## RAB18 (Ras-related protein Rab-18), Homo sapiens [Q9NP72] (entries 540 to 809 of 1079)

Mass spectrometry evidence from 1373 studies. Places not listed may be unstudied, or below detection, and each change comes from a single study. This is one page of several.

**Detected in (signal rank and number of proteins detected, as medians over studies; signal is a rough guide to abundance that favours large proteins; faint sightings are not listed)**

THP-1 macrophages (Homo sapiens with Vaccinia virus)  rank 1900 of 7200 (1 study)
NBL-S cells  rank 1400 of 3900 (1 study)
lymphoma cell lines  rank 2200 of 9100 (1 study)
lung endothelial cells  rank 2100 of 8500 (1 study)
ovarian tumor  rank 1900 of 7300 (3 studies, 850 to 2100)
visceral adipose tissue  rank 1100 of 2400 (2 studies, 860 to 1300)
mesenchymal stem cells  rank 1600 of 4800 (4 studies, 580 to 2500)
myocardium  rank 1200 of 2800 (1 study)
choroid plexus organoids  rank 1800 of 6300 (1 study)
myoblasts  rank 1200 of 2700 (2 studies, 1100 to 1300)
Merkel cell carcinoma xenograft tumor (Homo sapiens with Mus musculus)  rank 2400 of 11000 (1 study)
RPMI-8226 cells  rank 1800 of 6200 (2 studies, 1700 to 1900)
right ventricle myocardium  rank 1200 of 2600 (1 study)
786-O cells  rank 1000 of 1900 (2 studies, 890 to 1100)
colorectal tumor  rank 1500 of 4000 (5 studies, 790 to 1900)
MRC-5 cells (Homo sapiens with Simian adenovirus Y25 with Severe acute respiratory syndrome coronavirus 2)  rank 1800 of 5900 (1 study)
oocytes  rank 1000 of 1900 (1 study)
tumor  rank 1800 of 6200 (1 study)
intracellular in epithelial cells (Pseudomonas aeruginosa with Homo sapiens)  rank 1500 of 4200 (1 study)
blastocyst  rank 1700 of 5800 (1 study)
SK-BR-3 cells  rank 1700 of 5600 (3 studies, 1600 to 2300)
sensorimotor cortex  rank 1300 of 3200 (1 study)
GAMG cells  rank 1900 of 7000 (2 studies, 1700 to 2200)
MelJuSo cells  rank 1600 of 5000 (2 studies, 1600 to 1700)
HT-29 cells  rank 2000 of 7100 (6 studies, 1100 to 2500)
left ventricle myocardium  rank 1200 of 2700 (2 studies, 1100 to 1300)
MOLT-4 cells  rank 1700 of 5600 (2 studies, 1500 to 2000)
aortic smooth muscle cells  rank 1700 of 5300 (1 study)
coronary artery endothelial cells  rank 1600 of 4700 (3 studies, 1000 to 1800)
SK-N-BE(2) cells (Homo sapiens with Human alphaherpesvirus 3)  rank 1700 of 5600 (1 study)
lung  rank 1300 of 3400 (9 studies, middle half 1100 to 1700)
mural thrombus  rank 970 of 1700 (1 study)
ARPE-19 cells  rank 1900 of 6600 (2 studies, 1700 to 2000)
OCI-Ly1 cells  rank 2100 of 7900 (1 study)
kidney endothelial cells  rank 2200 of 8500 (1 study)
ABC-1 cells  rank 1300 of 3300 (1 study)
Purkinje cells  rank 1400 of 3400 (1 study)
DKFZ-BT40 cells  rank 1800 of 5600 (1 study)
LS174T cells  rank 1600 of 4700 (2 studies, 1200 to 2100)
HepAD38 cells  rank 1600 of 4400 (1 study)
ascending colon  rank 1100 of 2300 (1 study)
293T cells  rank 1700 of 5400 (2 studies, 1400 to 2000)
middle temporal gyrus  rank 1300 of 3200 (1 study)
myotubes  rank 1200 of 2500 (3 studies, 730 to 1400)
OE19 cells  rank 1300 of 3200 (1 study)
right atrium  rank 1700 of 5200 (2 studies, 1600 to 1800)
UT-7 cells  rank 1800 of 5900 (1 study)
HEL cells  rank 1800 of 5500 (1 study)
kidney  rank 1300 of 3200 (7 studies, 780 to 1900)
OKF6/TERT1 cells  rank 1500 of 4100 (1 study)
glioblastoma tumor  rank 1300 of 3100 (1 study)
foreskin fibroblasts  rank 1300 of 3000 (3 studies, 1300 to 1400)
pancreas  rank 1600 of 4500 (5 studies, 680 to 1800)
H4 cells  rank 1700 of 5100 (1 study)
renal proximal tubular epithelial cells (Homo sapiens with BK polyomavirus)  rank 2100 of 7500 (1 study)
epithelium overlying fibroblastic foci  rank 1200 of 2500 (1 study)
T cells  rank 1500 of 3900 (6 studies, 910 to 1800)
colorectal cancer organoids  rank 1900 of 6300 (2 studies, 1800 to 2100)
SUP-T1 cells  rank 1300 of 2700 (2 studies, 1100 to 1400)
MM.1S cells  rank 1800 of 5600 (8 studies, middle half 1300 to 2300)
tumor-associated macrophages  rank 1700 of 4700 (2 studies, 560 to 2800)
imBMEP-A cells  rank 1400 of 3500 (1 study)
DAOY cells  rank 1900 of 5900 (2 studies, 960 to 2800)
HEK293T cells  rank 1900 of 6000 (32 studies, middle half 1400 to 2700)
C3A cells  rank 1400 of 3400 (1 study)
RPE1 cells  rank 1700 of 4600 (3 studies, 1600 to 1800)
colon  rank 1600 of 4400 (7 studies, 860 to 2100)
thyroid  rank 1100 of 2200 (1 study)
TEX cells  rank 2000 of 6800 (1 study)
urine  rank 1200 of 2300 (1 study)
synovial fibroblasts  rank 1900 of 6000 (1 study)
intervertebral disc (Homo sapiens with Mycobacterium tuberculosis)  rank 920 of 1400 (1 study)
22Rv1 cells  rank 1800 of 5100 (8 studies, middle half 1100 to 1900)
cardiac organoids  rank 1800 of 5200 (2 studies, 1400 to 2200)
THP-1 cells (Homo sapiens with Semliki Forest virus)  rank 1700 of 4900 (1 study)
podocytes  rank 1300 of 2700 (2 studies)
renal proximal tubular epithelial cells  rank 2200 of 7500 (1 study)
C1R cells  rank 1200 of 2200 (1 study)
circulating osteoprogenitor cells  rank 1300 of 2900 (1 study)
BeWo b30 cells  rank 1600 of 4000 (1 study)
143B cells  rank 1700 of 4500 (1 study)
IMR-32 cells  rank 1400 of 3200 (1 study)
pancreatic neuroendocrine neoplasm  rank 2100 of 7000 (1 study)
luminal progenitor cells  rank 1900 of 5800 (1 study)
brainstem organoids  rank 1400 of 3000 (1 study)
SK-N-SH cells (Homo sapiens with Severe acute respiratory syndrome coronavirus 2)  rank 1700 of 4600 (1 study)
dermis  rank 1300 of 2500 (2 studies, 1100 to 1400)
colon organoids  rank 1900 of 5400 (2 studies, 1700 to 2000)
brown adipocytes  rank 1400 of 3100 (1 study)
NLF cells  rank 1500 of 3600 (1 study)
NCI-H1975 cells  rank 1900 of 5500 (2 studies, 1700 to 2000)
acute myeloid leukemia cells  rank 1700 of 4300 (1 study)
RD cells (Homo sapiens with Enterovirus A71)  rank 1300 of 2600 (1 study)
RT-112 cells  rank 1300 of 2600 (1 study)
nasal epithelium ALI culture (Homo sapiens with Severe acute respiratory syndrome coronavirus 2)  rank 1700 of 4300 (1 study)
A375 cells  rank 2000 of 6000 (13 studies, middle half 1700 to 2400)
low-grade serous ovarian carcinoma cell lines  rank 1900 of 5500 (1 study)
sputum  rank 1200 of 2200 (2 studies)
placental villi (Homo sapiens with Zika virus)  rank 1400 of 3200 (1 study)
soleus muscle  rank 1800 of 4700 (2 studies, 1100 to 2400)
OCI-AML3 cells  rank 1700 of 4300 (3 studies, 1200 to 1700)
monocyte-derived dendritic cells  rank 1200 of 2100 (1 study)
RPTEC/TERT1 cells  rank 1500 of 3300 (2 studies, 1300 to 1600)
HD-MB03 cells  rank 1700 of 4300 (2 studies, 1600 to 1800)
A549-ACE2 cells (Homo sapiens with Severe acute respiratory syndrome-related coronavirus)  rank 2000 of 5700 (1 study)
ACHN cells  rank 1500 of 3400 (1 study)
tonsil  rank 1600 of 3600 (2 studies, 1300 to 1800)
pancreatic islets  rank 1800 of 4700 (3 studies, 930 to 2300)
skull  rank 1700 of 4200 (2 studies, 1600 to 1800)
paraganglioma  rank 1500 of 3500 (1 study)
placental villi  rank 1500 of 3200 (1 study)
endothelial cells  rank 1700 of 4300 (1 study)
SET-2 cells  rank 2000 of 5900 (1 study)
A549-ACE2 cells  rank 2000 of 5700 (3 studies, 1800 to 2100)
WM239A cells  rank 2200 of 7200 (1 study)
uterine fluid  rank 1300 of 2400 (1 study)
bone marrow reticulocytes  rank 1100 of 1700 (1 study)
adrenal medulla  rank 1300 of 2400 (1 study)
pluripotent stem cell-derived neurons  rank 1700 of 4100 (1 study)
cancer cell lines  rank 2200 of 6900 (2 studies, 1400 to 3000)
BPH1 cells  rank 1100 of 1600 (1 study)
H460 cells  rank 1800 of 4800 (2 studies, 1800 to 1900)
colon submucosa/wall  rank 1500 of 3000 (1 study)
pancreatic tumor epithelium  rank 1500 of 3200 (1 study)
BT40 cells  rank 1800 of 4600 (1 study)
nasal epithelium ALI culture  rank 1800 of 4300 (1 study)
fibroblastic foci  rank 1400 of 2700 (1 study)
WPMY-1 cells  rank 1500 of 3100 (1 study)
CHME3 cells  rank 1700 of 3800 (1 study)
HPB-ALL cells  rank 1600 of 3200 (1 study)
ovarian carcinoma  rank 1800 of 4400 (1 study)
mesangial cells  rank 2300 of 6800 (1 study)
A549-ACE2 cells (Homo sapiens with Severe acute respiratory syndrome coronavirus 2)  rank 2100 of 5700 (3 studies, 1800 to 2200)
pelvis bone marrow  rank 2000 of 5500 (1 study)
HPAC cells  rank 2200 of 6100 (1 study)
UMRC-2 cells  rank 1300 of 2400 (1 study)
mitral valve  rank 1500 of 3000 (1 study)
SK-N-SH cells (Homo sapiens with Japanese encephalitis virus)  rank 1600 of 3200 (1 study)
H4 neuroglioma cells  rank 1600 of 3500 (1 study)
MO3.13 cells  rank 1600 of 3200 (1 study)
ocular surface  rank 1100 of 1600 (1 study)
neural stem cell spheroids  rank 1400 of 2600 (1 study)
H9 embryonic stem cells  rank 1900 of 4600 (1 study)
SD-1 cells  rank 2100 of 5700 (1 study)
CHP-212 cells  rank 1200 of 1900 (1 study)
SW480 and SW620 cells  rank 1700 of 3700 (1 study)
PEER cells  rank 1600 of 3400 (1 study)
oral squamous cell carcinoma  rank 1900 of 4600 (1 study)
EOL-1 cells  rank 2100 of 5900 (1 study)
HFF-1 cells (Homo sapiens with Monkeypox virus)  rank 1500 of 3000 (1 study)
skull bone marrow  rank 1900 of 4300 (1 study)
RS4;11 cells  rank 2200 of 5800 (1 study)
HFE cells  rank 1200 of 1700 (1 study)
Hs 766T cells  rank 1500 of 2700 (1 study)
SU-DIPGXIII cells  rank 1400 of 2600 (1 study)
SK-N-SH cells (Homo sapiens with West Nile virus)  rank 1600 of 3200 (1 study)
K029A cells  rank 2300 of 6600 (1 study)
NCH82 cells  rank 1400 of 2600 (1 study)
Huh7 cells (Homo sapiens with Zika virus)  rank 1200 of 1800 (1 study)
CCRF-CEM cells  rank 1700 of 3600 (1 study)
SW1710 cells  rank 1400 of 2500 (1 study)
LOUCY cells  rank 1700 of 3600 (1 study)
HPNE cells  rank 2000 of 4900 (1 study)
Ramos cells  rank 2100 of 5500 (4 studies, 1700 to 2300)
VCaP cells  rank 2300 of 6300 (2 studies, 1700 to 2800)
KM12 cells  rank 2100 of 5500 (2 studies, 2100 to 2200)
KG-1 cells  rank 2300 of 6000 (1 study)
HFF cells infected with parasites (Toxoplasma gondii with Homo sapiens)  rank 1800 of 4000 (1 study)
ALL-SIL cells  rank 1700 of 3300 (1 study)
PLB-985 cells  rank 2200 of 5900 (1 study)
HSC-6 cells  rank 1700 of 3200 (1 study)
Burkitt lymphoma tumor  rank 2000 of 4900 (1 study)
HEL92.1.7 cells  rank 2200 of 5800 (1 study)
WaGa cells (Homo sapiens with Merkel cell polyomavirus)  rank 1900 of 4200 (1 study)
NCI-H292 cells  rank 1300 of 2000 (1 study)
NCI-H929 cells  rank 2700 of 8500 (1 study)
PSN1 cells  rank 2800 of 8900 (1 study)
HFFF-TERT fibroblasts (Homo sapiens with human cytomegalovirus)  rank 2300 of 5800 (1 study)
SK-N-SH cells  rank 1700 of 3300 (1 study)
alveolar type 2 epithelial cells  rank 1500 of 2600 (1 study)
urothelial tumor cells  rank 1800 of 3700 (1 study)
skeletal muscle fibers  rank 1600 of 2700 (2 studies, 1200 to 1900)
trigeminal ganglion  rank 1400 of 2300 (1 study)
exocrine pancreas parenchyma  rank 1500 of 2500 (1 study)
cytotrophoblast progenitor cells  rank 1600 of 2900 (1 study)
muscle-tendon tissue  rank 1600 of 3000 (1 study)
colon mucosa  rank 1800 of 3700 (4 studies, 1200 to 2200)
OCI-AML2 cells  rank 2200 of 5200 (2 studies, 2000 to 2400)
CD34+ bone marrow cells  rank 1900 of 4100 (1 study)
sonicate fluid  rank 1600 of 2700 (1 study)
MEG-01 cells  rank 2600 of 7300 (2 studies, 1900 to 3300)
JJN-3 cells  rank 2800 of 8400 (1 study)
internal thoracic artery endothelial cells  rank 1700 of 3000 (1 study)
PNT1A cells  rank 2300 of 5300 (1 study)
U937 cells  rank 2400 of 5800 (5 studies, 1000 to 3300)
dorsolateral prefrontal cortex  rank 1700 of 2800 (1 study)
motor cortex  rank 1700 of 3000 (1 study)
CFPAC-1 cells  rank 1400 of 2100 (1 study)
Capan-2 cells  rank 2200 of 4900 (1 study)
patient-derived glioblastoma cells  rank 2000 of 4100 (1 study)
THP-1 cells (Homo sapiens with Mycobacterium marinum)  rank 1800 of 3100 (1 study)
ML-2 cells  rank 2500 of 5800 (1 study)
skin-derived mast cells  rank 2100 of 4100 (1 study)
bone marrow plasma cells  rank 2300 of 4900 (2 studies, 1900 to 2700)
Huh7 cells (Homo sapiens with SARS coronavirus)  rank 2600 of 6500 (1 study)
D283 Med cells  rank 3200 of 9600 (1 study)
peripheral blood leukocytes  rank 2100 of 4100 (1 study)
Patu-T cells  rank 1700 of 2800 (1 study)
epithelial cells  rank 1700 of 2900 (1 study)
JeKo-1 cells  rank 2400 of 5500 (1 study)
HSB-2 cells  rank 1900 of 3300 (1 study)
KG-1a cells  rank 2600 of 6000 (1 study)
2102Ep cells  rank 1900 of 3200 (1 study)
OCI-AML5 cells  rank 2500 of 5900 (1 study)
NUGC cells  rank 1600 of 2200 (1 study)
OMM2.3 cells  rank 1900 of 3300 (1 study)
naive T cells  rank 2400 of 5400 (1 study)
CD8+ T cell clones  rank 1800 of 2800 (1 study)
WM-266-4 cells  rank 1700 of 2500 (1 study)
intrahepatic cholangiocarcinoma cell lines  rank 1700 of 2700 (1 study)
memory T cells  rank 2500 of 5500 (1 study)
placenta  rank 1700 of 2500 (1 study)
OCI cells  rank 1800 of 2900 (1 study)
PL-21 cells  rank 2600 of 5700 (1 study)
MD55A3 cells  rank 3000 of 7700 (1 study)
Mono-Mac-6 cells  rank 2600 of 6000 (1 study)
HK-2 cells (Homo sapiens with Severe acute respiratory syndrome coronavirus 2)  rank 2200 of 4300 (1 study)
MUTZ-3 cells  rank 2200 of 4200 (1 study)
MOLT-16 cells  rank 2000 of 3400 (1 study)
PL45 cells  rank 1700 of 2500 (1 study)
SK-HEP-1 cells  rank 2100 of 3600 (1 study)
naive pluripotent stem cells  rank 2300 of 4300 (1 study)
urothelial tumoroids  rank 2100 of 3800 (1 study)
metastatic pancreatic ductal adenocarcinoma tumor  rank 2900 of 7000 (1 study)
H1792 cells  rank 1900 of 2900 (1 study)
RC-K8 cells  rank 3100 of 7800 (1 study)
EBC-1 cells  rank 3000 of 7100 (1 study)
HCCLM3 cells  rank 2700 of 5800 (1 study)
MM6 cells  rank 2700 of 5900 (1 study)
NCI-H838 cells  rank 2000 of 3100 (1 study)
K562 cells  rank 3000 of 6900 (18 studies, middle half 2000 to 3200)
epidermis of skin equivalent  rank 2200 of 3700 (1 study)
CD34+ hematopoietic stem/progenitor cells  rank 3100 of 7000 (1 study)
HL-60 cells  rank 2800 of 5500 (4 studies, 1200 to 2900)
Huh7 xenograft tumor (Homo sapiens with Mus musculus)  rank 2500 of 4400 (1 study)
Panc 10.05 cells  rank 2800 of 5500 (1 study)
SW48 cells  rank 2200 of 3400 (1 study)
CD3+ T cells  rank 2100 of 3100 (1 study)
HPAF-II cells  rank 2700 of 4900 (1 study)
SeAx cells  rank 2300 of 3500 (1 study)
pancreatic stroma  rank 2900 of 5300 (1 study)
hematopoietic stem cells  rank 2400 of 3500 (1 study)
OMM2.5 cells  rank 2300 of 3400 (1 study)
A431/CCKBR cells  rank 2400 of 3500 (1 study)
activated CD4+ T cells  rank 2400 of 3400 (1 study)
SKM-1 cells  rank 3300 of 6000 (1 study)
NB4 cells  rank 3000 of 4900 (2 studies, 2600 to 3400)
SIG-M5 cells  rank 3300 of 5800 (1 study)
KBM-7 cells  rank 5200 of 7500 (1 study)

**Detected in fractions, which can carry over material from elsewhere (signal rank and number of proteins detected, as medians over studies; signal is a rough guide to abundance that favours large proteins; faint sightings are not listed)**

THP-1 macrophages, lipid droplets  rank 5 of 1600 (1 study)
SUM159PT cells, lipid droplets  rank 13 of 620 (1 study)
P493-6 cells, membranes  rank 100 of 2700 (1 study)
A549 cells, late endosomes (Homo sapiens with Influenza A virus)  rank 180 of 7200 (1 study)
A549 cells, early endosomes (Homo sapiens with Influenza A virus)  rank 190 of 7400 (1 study)
SHEP21N cells, membranes  rank 140 of 3200 (1 study)
SK-N-AS cells, plasma membrane  rank 180 of 4400 (1 study)
NB-EBC1 cells, plasma membrane  rank 210 of 5000 (1 study)
HEK293T cells, REEP5-positive ER membrane vesicles  rank 200 of 3700 (1 study)
HEK293T cells, SEC61b-positive ER membrane vesicles  rank 160 of 1700 (1 study)
kidney organoids, cell surface  rank 71 of 350 (1 study)